**anon-WO0140519.208 LD45181p in Drosophila melanogaster [Q9VFD1]**

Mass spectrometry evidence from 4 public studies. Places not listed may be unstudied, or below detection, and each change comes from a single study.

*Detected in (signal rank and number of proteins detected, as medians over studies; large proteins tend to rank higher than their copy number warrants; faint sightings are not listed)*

midgut | no. 570 of 1900 (2 studies, 410 to 720)

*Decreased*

P. entomophila infection (6 h) vs uninfected, in dissected guts of adult male Drosophila melanogaster: 1.6x (n=5)
P. entomophila infection (16 h) vs uninfected, in dissected guts of adult male Drosophila melanogaster: 2.1x (n=5)
P. entomophila infection (16 h) vs uninfected, in dissected guts of adult female Drosophila melanogaster: 2.5x (n=5)

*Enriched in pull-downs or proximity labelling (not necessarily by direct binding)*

dSTING-MiniTurbo pull-down vs EGFP control, in streptavidin pull-downs of biotinylated proteins from Drosophila S2 cells: 2.9x (n=6)